== NT5C3A (5-nucleotidase, cytosolic IIIA) in Equus caballus [ENSECAP00000009810] ==

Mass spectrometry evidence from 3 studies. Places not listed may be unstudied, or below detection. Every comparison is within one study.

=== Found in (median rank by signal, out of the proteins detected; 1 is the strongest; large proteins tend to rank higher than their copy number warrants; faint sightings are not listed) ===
right atrium: rank 1500 of 4800 (1 study)
right ventricle: rank 1800 of 4600 (1 study)
left ventricle: rank 1900 of 4500 (1 study)
left atrium: rank 1600 of 3100 (3 studies, 1500 to 2100)